Protein abundance in mouse natural killer cells, wild-type and Fut8 knockout combined (1 to 445 of 4459)

Natural killer cells were collected from wild-type mice and from mice lacking Fut8 and profiled by label-free proteomics. Fut8 is the fucosyltransferase that adds a core fucose to N-linked glycans, a modification found on many surface receptors. Both genotypes are pooled here to give a general picture of protein content in mouse NK cells.

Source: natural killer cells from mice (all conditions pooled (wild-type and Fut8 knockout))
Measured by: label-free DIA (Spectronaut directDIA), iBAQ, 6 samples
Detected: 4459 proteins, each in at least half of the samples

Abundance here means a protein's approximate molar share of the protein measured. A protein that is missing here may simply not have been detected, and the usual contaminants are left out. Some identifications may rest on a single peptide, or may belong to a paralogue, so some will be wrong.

Gene	Share (%)
H4c1	9.4
Actg1	4.9
Gzmb	2.3
Gzma	1.4
Ppia	1.1
Pfn1	1
Gzmc	1
H1-3	0.89
Eef1a1	0.88
Gzmg	0.82
Tubb4b	0.71
Pkm	0.58
Lgals1	0.58
Eno1	0.56
Lcp1	0.56
Nme1	0.5
H1-5	0.5
Cfl1	0.49
Rpl36	0.47
Hspa8	0.46
Anxa2	0.46
Rps14	0.43
Hsp90ab1	0.43
H1-1	0.4
Hspa5	0.39
Pgk1	0.38
H1-4	0.37
Rps9	0.37
Pdia3	0.37
Atp5f1b	0.37
Rps8	0.37
Vim	0.37
Ywhae	0.36
Slc25a5	0.34
Aldoa	0.34
Gzme	0.32
Sub1	0.32
Prdx1	0.32
Tagln2	0.32
Rpl7	0.31
Rpl15	0.31
Rpl27	0.31
Hmgb2	0.31
Ran	0.3
Rps3	0.3
Rpl14	0.3
Arhgdia	0.3
Mif	0.29
Rps2	0.29
Rpl18	0.29
Hnrnpa2b1	0.28
Rps4x	0.27
Ppib	0.27
Rpl7a	0.27
Pgam1	0.27
S100a6	0.27
Rpl27a	0.26
Rpl4	0.26
Fcer1g	0.26
Rps10	0.26
Hsp90b1	0.26
Serpinb9	0.26
Rplp2	0.26
Eif5a	0.26
Myl12b	0.26
Rps6	0.25
Atp5f1a	0.25
Eef2	0.25
Anxa6	0.25
Coro1a	0.25
Rpl23a	0.25
Rpl22	0.25
Actr2	0.25
Rpl38	0.24
Tpi1	0.24
Cotl1	0.24
Rpl13	0.23
Rpl35	0.23
Rack1	0.23
Rps15a	0.23
Tkt	0.23
Rpl30	0.23
Rps11	0.23
Rpl23	0.22
Myh9	0.22
Rpl6	0.22
Ca2	0.22
Ywhaz	0.22
Hspe1	0.21
Mdh2	0.21
Rps20	0.21
Rps21	0.21
Rpl39	0.21
Sh3bgrl3	0.21
Rps7	0.21
Arhgdib	0.21
Rpl32	0.2
S100a10	0.2
Txn	0.2
Calr	0.2
H2-D1	0.2
Tpm3-rs7	0.2
Rps3a	0.2
Rpsa	0.19
Clic1	0.19
Rpl5	0.19
Rps16	0.19
Rpl8	0.19
Gimap4	0.19
Rpl18a	0.19
Rpl12	0.18
Actr3	0.17
Capzb	0.17
Rhoa	0.17
Arpc4	0.17
Hnrnpf	0.17
H1-2	0.17
Hnrnpk	0.17
Rpl13a	0.17
Macroh2a1	0.17
Hnrnpu	0.16
Rps27l	0.16
Rps17	0.16
Rpl24	0.16
Tuba1a	0.16
Capza1	0.16
Eif4a1	0.15
Atp5mf	0.15
Rplp0	0.15
Rpl11	0.15
Msn	0.15
Snrpd2	0.15
Ifitm2	0.15
Anp32a	0.14
Prf1	0.14
Phgdh	0.14
Vcp	0.14
Lasp1	0.14
Rdx	0.14
Cox6c	0.14
Sod1	0.14
Nme2	0.14
Ncl	0.14
Cox4i1	0.13
Cox6b1	0.13
Capg	0.13
Hspd1	0.13
Atp5me	0.13
Pcna	0.13
Gpi	0.13
Psme2	0.13
Rps24	0.13
Rpl35a	0.13
Set	0.13
Anxa1	0.13
Prdx6	0.13
Ube2n	0.13
Rpl3	0.12
Fkbp1a	0.12
Rpl28	0.12
P4hb	0.12
Arpc3	0.12
Snrpg	0.12
Mtco2	0.12
Psmb1	0.12
Rps26	0.12
Ddx39b	0.11
Gstp1	0.11
Rap1b	0.11
Rac2	0.11
Srsf2	0.11
Cct3	0.11
Eif4a2	0.11
Eef1d	0.11
Tubb5	0.11
Eef1g	0.11
Rps23	0.11
Rab7a	0.11
Srsf3	0.11
Arpc2	0.11
Psma7	0.1
Cycs	0.1
Pebp1	0.1
Snrpd3	0.1
Lta4h	0.1
Cyrib	0.1
Plac8	0.1
Tubb6	0.1
H2-K1	0.1
Rab11b	0.098
Phb1	0.098
Shmt2	0.098
Ctsd	0.098
Cap1	0.098
Hspa9	0.098
Atp5pd	0.097
Efhd2	0.096
Esyt1	0.094
Anp32b	0.093
Dpysl2	0.093
Hsp90aa1	0.093
Serpinb9b	0.093
Rpl34	0.091
Wdr1	0.09
Hbb-bs	0.089
Gzmd	0.089
Slc25a3	0.089
Cct8	0.089
Gnai2	0.089
Ranbp1	0.088
Prdx5	0.087
Cdc42	0.086
Arpc5	0.086
Got2	0.086
Pa2g4	0.086
Snu13	0.085
Arl6ip5	0.085
Uba1	0.085
Sri	0.084
Hint1	0.084
Cs	0.083
Atp5mg	0.083
Cct2	0.083
Gzmf	0.082
Npc2	0.082
Park7	0.082
Lmnb1	0.082
Hnrnpc	0.082
Etfb	0.082
Hnrnpm	0.081
B2m	0.081
Ube2i	0.081
Psma6	0.08
Nono	0.08
Hcls1	0.079
Lgals3bp	0.079
Snrpd1	0.078
Canx	0.078
Pycard	0.078
Septin1	0.078
Pabpc1	0.078
Cct4	0.078
Hprt1	0.077
Phb2	0.077
Fermt3	0.077
Rpn1	0.077
Vasp	0.076
Ywhah	0.076
Gnb2	0.075
Ahcy	0.075
Vdac2	0.074
Eif2s1	0.074
Padi2	0.074
Atp5po	0.073
Cct6a	0.073
Tpt1	0.073
Psma5	0.073
Ptges3	0.073
Ptpn6	0.072
Ftl1	0.072
Pcbp1	0.072
Eif4a3	0.071
Vars1	0.071
Eif2s3x	0.07
Ube2v2	0.07
Psat1	0.07
Gdi2	0.07
Hnrnpl	0.07
Alyref	0.07
Serbp1	0.069
Cyb5b	0.068
Rnh1	0.068
Ywhag	0.068
Akr1b1	0.068
Tcp1	0.068
Psma4	0.067
Tmsb15a	0.067
Vdac1	0.067
Nars1	0.066
Cct7	0.066
Pdcd6ip	0.065
Anxa5	0.065
Sfpq	0.065
Cct5	0.064
Slc25a4	0.064
Hsd17b10	0.063
Dars1	0.063
Ddost	0.063
Cbfb	0.062
Psma3	0.062
Glud1	0.061
Ppa1	0.061
Ywhaq	0.061
Snd1	0.061
Tln1	0.061
Casp3	0.061
Fkbp2	0.06
Pgd	0.06
Tardbp	0.06
Psma1	0.06
Stip1	0.058
Psmb2	0.058
Ganab	0.058
Anxa11	0.058
Lsp1	0.058
Ssr1	0.057
Rps29	0.057
Psma2	0.056
Eef1b	0.055
Syncrip	0.055
Psmb4	0.054
Tmed10	0.054
Psmb3	0.054
Rpl36a	0.053
Spcs1	0.053
Aco2	0.053
Nmes1	0.053
Fdps	0.053
Ppp1cb	0.052
Erh	0.052
Fbl	0.052
Atp5f1e	0.052
Iqgap1	0.052
Cmpk1	0.051
Prdx2	0.051
Elavl1	0.051
Eif1b	0.051
Fkbp3	0.051
Rab2a	0.051
Psmc6	0.05
Psmb8	0.05
Rpl37a	0.05
Ssb	0.05
Hyou1	0.05
Atp1a1	0.049
Capza2	0.049
Lbr	0.049
Banf1	0.048
Arf6	0.048
Snrpa1	0.048
Serpinb6b	0.048
Slc3a2	0.048
Dut	0.048
Ero1a	0.048
Gvin1	0.048
Gstm1	0.048
Pgls	0.048
Sec61b	0.047
Vdac3	0.047
Eif3l	0.047
Eif2s2	0.047
Rplp1	0.047
Prmt1	0.046
Itm2b	0.045
Rab14	0.045
Anp32e	0.044
Kpnb1	0.044
Hadhb	0.044
Tpm4	0.044
Lrrc59	0.044
Cox5a	0.044
Tma7	0.044
Snrpf	0.044
Ppp2r1a	0.044
Ndufs1	0.043
Hspa4	0.043
Lman2	0.043
Pdap1	0.043
Hnrnph2	0.043
Ndufb4	0.043
Rpn2	0.043
Ybx1	0.043
Fasn	0.042
Atp5pf	0.042
Acat1	0.042
Rbbp7	0.041
Reep5	0.041
Psmc2	0.041
Pak2	0.041
Gars1	0.041
Cndp2	0.041
Isg15	0.041
Arhgef1	0.041
Ppp1ca	0.041
Ruvbl2	0.041
Cnpy2	0.041
Rpia	0.041
Ruvbl1	0.041
Glod4	0.04
Sh3bgrl	0.04
Eif3f	0.04
Prkar1a	0.04
Spcs3	0.04
Hdgf	0.04
Hadha	0.04
Eif3a	0.04
Impdh2	0.04
Elob	0.039
Rars1	0.039
Pld3	0.039
Snrnp70	0.039
Glrx3	0.039
Rab1a	0.039
Mcm7	0.039
Got1	0.039
Tpm3	0.039
Eif3b	0.039
Uqcrc2	0.039
Atp5pb	0.038
Avil	0.038
Timm13	0.038
Srm	0.038
Ssr3	0.038
Atic	0.038
Ddx3x	0.038
Nt5c	0.038
Aldoc	0.037
Capn2	0.037
Tecr	0.037
Tsn	0.037
Prkcsh	0.037
M6pr	0.037
Ndufa13	0.037
Psmd11	0.037
Ppp2ca	0.037
Prpf19	0.037
Pdhb	0.037
Gimap7	0.037
Paics	0.037
Pfkl	0.037
Atox1	0.037
Dhx15	0.037
Ube2k	0.037
Slc25a11	0.037
G3bp1	0.037
Septin2	0.037
Gabarapl1	0.037
Psmb10	0.036
Klrb1c	0.036
Lsm6	0.036
Nop58	0.036
Nans	0.036
Aimp1	0.036
Etfa	0.036
Dhfr	0.036

Granzymes B, A, C, G and E, the serine proteases stored in cytotoxic granules, rank among the most abundant proteins, as expected for killer lymphocytes. Histones, actin, glycolytic enzymes and ribosomal proteins make up much of the rest of the top of the list.